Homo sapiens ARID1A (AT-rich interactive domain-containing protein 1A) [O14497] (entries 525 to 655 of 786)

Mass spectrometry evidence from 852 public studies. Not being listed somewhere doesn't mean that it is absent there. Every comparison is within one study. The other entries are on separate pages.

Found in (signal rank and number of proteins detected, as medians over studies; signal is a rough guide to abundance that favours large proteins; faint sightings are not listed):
A2780 cells: #4900 of 7600 (2 studies, 4600 to 5200)
articular chondrocytes: #5000 of 7200 (1 study)
microglia: #5000 of 7200 (1 study)

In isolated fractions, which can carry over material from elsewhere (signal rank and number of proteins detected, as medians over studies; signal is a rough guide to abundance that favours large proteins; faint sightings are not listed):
Huh7 cells, nucleus: #250 of 4200 (1 study)
fibroblasts, nucleus (Homo sapiens with Murine respirovirus): #410 of 6600 (1 study)
fibroblasts, nucleus: #420 of 6600 (1 study)
HEK293 cells, chromatin: #360 of 4500 (1 study)
RPE1 cells, chromatin: #420 of 4600 (1 study)
HEK293 cells, polysome fractions 11-20: #300 of 2300 (1 study)
KBM-7 cells, chromatin: #360 of 3200 (1 study)
REH cells, nucleus: #310 of 1400 (1 study)
HEK293 cells, polysome fractions 9-10: #490 of 2900 (1 study)
HAP1 cells, nucleus: #520 of 2400 (1 study)
HEK293F cells, nucleus: #770 of 5100 (1 study)
Man-13 embryonic stem cells, culture medium: #530 of 2300 (1 study)
BEAS-2B cells, nucleus: #730 of 3600 (1 study)
HCT116 cells, nucleus: #620 of 2500 (2 studies, 610 to 620)
kidney organoids, cellular fraction: #840 of 4100 (1 study)
U2OS cells, microtubule-enriched residue: #740 of 2800 (1 study)
BLaER1 cells, chromatin: #1000 of 4800 (1 study)
foreskin fibroblasts, nucleus: #1000 of 4500 (1 study)
RPMI 8226 cells, cell surface: #900 of 3400 (1 study)
AMO-1 cells, cell surface: #890 of 3300 (1 study)
HEK293 cells, Sarkosyl-soluble fraction: #950 of 3300 (1 study)
HEK293 cells, nucleoplasm: #1100 of 4000 (1 study)
K562 cells, NP-40-soluble fraction: #1300 of 5400 (1 study)
HBEC34-KT cells, culture medium: #1400 of 5000 (1 study)
glioblastoma cells, mitochondria-associated membranes: #1900 of 7500 (1 study)

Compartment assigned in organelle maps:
nucleus: NCI-H1568 cells, NCI-H2009 cells, NCI-H727 cells, U2OS cells, HEK293 cells, SGBS preadipocytes, iNeurons
chromatin: U2OS cells, THP-1 cells, CFBE41o- cells, A549 cells

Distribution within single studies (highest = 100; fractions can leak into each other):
bone cancer cell lines 100, biliary tract cancer cell lines 66, upper aerodigestive tract cancer cell lines 64, haematopoietic and lymphoid cancer cell lines 63, down to endometrium cancer cell lines 22
HCC70 cells 100, HCC1187 cells 82, HCC1954 cells 82, BT-549 cells 81, down to HCC1937 cells 57
Kupffer cells 100, liver sinusoidal endothelial cells 36, hepatocytes 33, hepatic stellate cells 7
embryoid bodies 100, induced pluripotent stem cells 68, foreskin fibroblasts 36
induced pluripotent stem cells 100, HT-29 cells 72, RKO cells 11
BV-173 cells cell surface 100, SEM cells cell surface 65, KOPN-8 cells cell surface 62, EBV B lymphoblastoid cells cell surface 57, down to REH cells cell surface 31
MV4-11 cells 100, RS4;11 cells 96, MM1 cells 88, ME-1 cells 85, down to ML-2 cells 45
RPMI-7951 cells 100, A375 cells 99, G-361 cells 56, SK-MEL-1 cells 51, down to SK-MEL-3 cells 36
TT cells 100, SU.86.86 cells 95, KYSE-270 cells 85, COR-L24 cells 39
induced pluripotent stem cells 100, iPSC-derived endothelial cells 17, HUVEC 8
Jurkat cells 100, SK-N-AS cells 68, CAL-33 cells 56, HEK293T cells 43
HLF cells 100, HuH-6 cells 95, HLE cells 87, Huh7 cells 81, down to HuH-1 cells 4
Jurkat cells 100, K562 cells 85, LPS141 cells 72, BLM cells 63, down to NCI-H2030 cells 38
PANC-1 cells 100, HPAC cells 55, Panc 10.05 cells 49, SW1990 cells 27, down to MIA PaCa-2 cells 1
Jurkat cells 100, K562 cells 62, HEK293 cells 54, U2OS cells 44, down to RKO cells 1
HLF cells 100, Huh-6 cells 95, HLE cells 88, Huh7 cells 82, down to HuH-1 cells 5
fractions of neural stem cells: nucleus 100, whole 14, cytosol 3
fractions of HEK293T cells: whole 100, microsomes 83, REEP5-positive ER membrane vesicles 47
fractions of HEK293T cells: whole 100, microsomes 73, SEC61b-positive ER membrane vesicles 47

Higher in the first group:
ITM2B knockdown vs control [migrasomes purified from human 786-O renal carcinoma cells]: 1.8-fold (n=3)
dBET6-resistant vs parental [human A1847 ovarian cancer cells]: 1.5-fold (n=4)
SARS-CoV-2 infection vs mock [primary human brain astrocytes cultured from healthy cortical tissue]: 1.4-fold (n=3)
HIV-1 and SARS-CoV-2 co-infection vs mock [primary human brain astrocytes cultured from healthy cortical tissue]: 1.5-fold (n=3)
development group (neonates and infants) vs children and adults [brain microvessels isolated from post-mortem human cortex]: 2.1-fold (n=10)
colorectal cancer tumor vs adjacent normal tissue [colon tissue from colorectal cancer patients]: 1.6-fold (n=45)
chronic heat stress 39 °C for 1 day vs 37 °C, wild type [human HEK293T cells]: 1.5-fold (n=3)
chronic heat stress 39 °C for 4 days vs 37 °C, Hsp90α knockout [human HEK293T cells]: 1.5-fold (n=3)
cPDS vs untreated [human HEK293T cells]: 1.6-fold (n=5)
iPSC 201B7 vs parental dermal fibroblasts [human induced pluripotent stem cells 201B7 vs human dermal fibroblasts HDF1388 in culture]: 5.7-fold (n=3)
TGF-β1 (48 h) vs untreated [culture medium of human kidney PDGFRβ+ mesenchymal cells]: 2.1-fold (n=3)
hepatocellular carcinoma tumor vs adjacent non-tumor tissue [liver tissue from patients with hepatocellular carcinoma]: 2.3-fold (n=124)
large cell neuroendocrine carcinoma vs adenocarcinoma [early-stage non-small cell lung cancer tumours]: 1.5-fold (n=10)
M1 polarization (LPS + IFN-gamma) vs M2 polarization (IL-4 + IL-13) [in vitro polarized macrophages derived from blood monocytes of healthy donors]: 1.8-fold (n=3)
500 nM decitabine vs untreated [human SKOV3-IP1 ovarian cancer cells]: 3.1-fold (n=3)
oxaliplatin vs untreated, both with OGT knockdown [human SW620 colorectal cancer cells]: 3.2-fold (n=3)
TNF plus cycloheximide (24 h) vs before treatment [culture supernatant of human THP-1 cells]: quantified only in 24 h (n=4)
type B3 thymoma vs type A thymoma [human thymus tissue]: 2.7-fold (n=5)
TNF plus Smac mimetic plus IDN-6556 (7 h) vs untreated [culture supernatant of human U937 cells]: 2.5-fold (n=4)

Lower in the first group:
6 Gy irradiation (48 h) vs untreated, in PBRM1 knockout cells [human 1BR3-hTERT immortalized fibroblasts]: 1.4-fold (n=2)
PeS-9 (4 µM, 4 h) vs DMSO vehicle [human 22Rv1 prostate cancer cells]: 1.6-fold (n=3)
22Rv1 prostate cancer cells vs benign RWPE-1 cells, both in MEM [human 22Rv1 prostate cancer cells vs human RWPE-1 benign prostate epithelial cells]: 1.8-fold (n=3)
day 120 vs day 0 of differentiation [human cerebral organoids derived from stem cells]: 1.4-fold (n=4)
12 h after BCR stimulation vs before stimulation [primary chronic lymphocytic leukemia B cells from peripheral blood of patients, cultured ex vivo]: 2-fold (n=6)
48 h after BCR stimulation vs before stimulation [primary chronic lymphocytic leukemia B cells from peripheral blood of patients, cultured ex vivo]: 2.1-fold (n=6)
96 h after BCR stimulation vs before stimulation [primary chronic lymphocytic leukemia B cells from peripheral blood of patients, cultured ex vivo]: 1.9-fold (n=6)
neurons vs neural progenitor cells [cortical neurons differentiated from human induced pluripotent stem cells vs neural progenitor cells differentiated from human induced pluripotent stem cells]: 2.3-fold (n=6)
cortical organoids (IDMA medium) vs undifferentiated iPSCs [10-week cortical organoids differentiated from human induced pluripotent stem cells vs human induced pluripotent stem cells (UCLiOO017-A-1 line)]: 2.7-fold (n=3)
cortical organoids (BrainPhys medium) vs undifferentiated iPSCs [10-week cortical organoids differentiated from human induced pluripotent stem cells vs human induced pluripotent stem cells (UCLiOO017-A-1 line)]: 28-fold (n=3)
DAP5 shRNA knockdown vs non-targeting shRNA [human H9 embryonic stem cells grown on Matrigel after passage on mouse feeder fibroblasts]: 1.9-fold (n=4)
5 µM FRB44 vs untreated [patient-derived GNS166 glioma stem cells cultured as adherent neural stem cell cultures]: 2.3-fold (n=4)
5 µM FRB56 vs untreated [patient-derived GNS166 glioma stem cells cultured as adherent neural stem cell cultures]: 2.4-fold (n=4)
MG132 vs DMSO in complete medium [human HEK293T cells]: 1.8-fold (n=4)
MG132 vs DMSO in cysteine-free medium [human HEK293T cells]: 1.9-fold (n=4)
follistatin vs untreated [human embryonic stem cell-derived skeletal muscle myotubes (GENEA016 line) differentiated in culture]: 1.5-fold (n=3)
10 µM DUBTAC A1 (48 h) vs DMSO [human Huh7 cells]: 1.6-fold (n=3)
Zika virus infection vs mock, in empty-vector control cells [human Huh7.5 hepatoma cells transduced with lentivirus]: 1.8-fold (n=4)
dengue virus 2 infection vs mock, in empty-vector control cells [human Huh7.5 hepatoma cells transduced with lentivirus]: 2.1-fold (n=5)
replicative senescent vs proliferative [NP-40-insoluble fraction of human IMR90 lung fibroblasts]: 1.6-fold (n=4)
replicative senescent vs proliferative, both ATP-supplemented [NP-40-insoluble fraction of human IMR90 lung fibroblasts]: 1.6-fold (n=4)
Inflachromene (5 days) vs untreated [proliferative early-passage human IMR90 lung fibroblasts]: 1.6-fold (n=3)
serum starvation (0.01% FBS, 1 day) vs complete medium [proliferative early-passage human IMR90 lung fibroblasts]: 1.7-fold (n=3)
induced hepatocytes vs iPSCs, both control [induced hepatocytes differentiated from human iPSCs in culture vs human induced pluripotent stem cells]: 1.8-fold (n=5)
day 40 neurons vs undifferentiated iPSCs [human iPSC-derived NGN2-induced glial-free excitatory neurons (igNeurons) differentiated from iPSCs]: 3.7-fold (n=3)
day 14 of neuronal induction vs undifferentiated iPSCs [human iPSC-derived cells carrying doxycycline-inducible NGN2, cultured feeder-free]: 1.8-fold (n=3)
day 60 vs day 5 of maturation, wild type [human iPSC-derived cardiomyocytes]: 5.1-fold (n=3)
day 60 vs day 5 of maturation, cTnC D65A mutant [human iPSC-derived cardiomyocytes]: 5.6-fold (n=3)
iPSC-derived endothelial cells (day 21) vs undifferentiated iPSCs [human iPSC-derived endothelial cells vs human induced pluripotent stem cells]: 5.6-fold (n=3)
day 17 of differentiation vs day 0 [human induced pluripotent stem cells differentiated into keratinocytes in culture]: 1.8-fold (n=5)
day 21 of neuronal differentiation vs undifferentiated iPSCs [human KOLF2.1J iPSCs differentiated into neurons in culture]: 1.6-fold (n=5)
day 28 of neuronal differentiation vs undifferentiated iPSCs [human KOLF2.1J iPSCs differentiated into neurons in culture]: 2-fold (n=5)
day 13 of differentiation vs day 0 iPSCs [human Ff-I01 iPSCs differentiated into hepatocyte-like cells in 2D culture]: 1.5-fold (n=3)
day 17 of differentiation vs day 0 iPSCs [human Ff-I01 iPSCs differentiated into hepatocyte-like cells in 2D culture]: 1.7-fold (n=2)
day 21 of differentiation vs day 0 iPSCs [human Ff-I01 iPSCs differentiated into hepatocyte-like cells in 2D culture]: 2.5-fold (n=3)
heat shock (0 h recovery) vs mock shock [NP-40-soluble proteins of human K562 cells]: 1.7-fold (n=3)
heat shock (1 h recovery) vs mock shock [NP-40-soluble proteins of human K562 cells]: 1.5-fold (n=3)
imatinib-resistant ImR vs parental K562, both drug-free [human K562 chronic myeloid leukemia cells and their imatinib-resistant derivative ImR]: 1.3-fold (n=4)
differentiation day 2 (48 h) vs proliferating myoblasts (day -1) [immortalized human KM155C25 skeletal muscle satellite cells]: 1.3-fold (n=3)
differentiation day 3 (72 h) vs proliferating myoblasts (day -1) [immortalized human KM155C25 skeletal muscle satellite cells]: 1.5-fold (n=3)
differentiation day 4 (96 h) vs proliferating myoblasts (day -1) [immortalized human KM155C25 skeletal muscle satellite cells]: 1.5-fold (n=3)
M1 macrophages vs monocytes [monocyte-derived myeloid cells from healthy human blood donors vs monocytes from healthy human blood donors]: 3.1-fold (n=3)
M2 macrophages vs monocytes [monocyte-derived myeloid cells from healthy human blood donors vs monocytes from healthy human blood donors]: 2.8-fold (n=3)
FGF4 (24 h) vs control [human MCF-7 breast cancer cells]: 1.7-fold (n=3)
STARD7 shRNA knockdown vs control shRNA [human MCF7 breast cancer cells]: 2.8-fold (n=3)
palbociclib (7 days) vs DMSO, in serum-containing medium [human MDA-MB-231 breast cancer cells]: 1.4-fold (n=2)
palbociclib (7 days) vs DMSO, serum-free medium for the last 24 h [human MDA-MB-231 breast cancer cells]: 1.5-fold (n=3)
MDA-MB-231 triple-negative breast cancer cells vs non-tumorigenic MCF-10A cells [human MDA-MB-231 breast cancer cells vs human MCF-10A breast epithelial cells]: 2.2-fold (n=9)
CAF-induced MDSC vs immature dendritic cells [monocyte-derived myeloid cells from healthy human blood donors]: 1.7-fold (n=3)
day 18 vs day 0 of neuronal induction, 2D culture [human ReNcell neural stem cells differentiated into neurons]: 1.6-fold (n=2)
day 8 vs day 0 of neuronal induction, 3D culture [human ReNcell neural stem cells differentiated into neurons]: 1.3-fold (n=2)
day 18 vs day 0 of neuronal induction, 3D culture [human ReNcell neural stem cells differentiated into neurons]: 1.5-fold (n=2)
FT671 vs DMSO, undifferentiated [human SH-SY5Y neuroblastoma cells]: 1.7-fold (n=3)
differentiation for 10 days vs undifferentiated, wild type [human SH-SY5Y neuroblastoma cells]: 1.5-fold (n=3)
PMA-differentiated M0 macrophages vs undifferentiated THP-1 monocytes [PMA-differentiated human THP-1 macrophages vs human THP-1 cells]: 1.7-fold (n=3)
aging vs control [human WI-38 fibroblast cells]: 1.9-fold

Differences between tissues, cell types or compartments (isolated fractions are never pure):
blood outgrowth endothelial cells vs umbilical vein endothelial cells, both untreated [Homo sapiens]: 1.6-fold lower (n=3)
nucleus vs cytosol, resting cells [Homo sapiens CD4+ T cells]: 3.4-fold higher (n=3)
nucleus vs cytoplasm in mock-infected cells [Homo sapiens cultured cells]: 21-fold higher (n=4)
embryonic stem cells vs foreskin fibroblasts [Homo sapiens]: quantified only in hESCs (n=3)
fibroblasts vs iPSCs [Homo sapiens]: 1.9-fold lower (n=3)
foreskin fibroblasts vs H9 embryonic stem cells [Homo sapiens]: 1.5-fold lower (n=3)
foreskin fibroblasts vs HS980 embryonic stem cells [Homo sapiens]: 1.5-fold lower (n=3)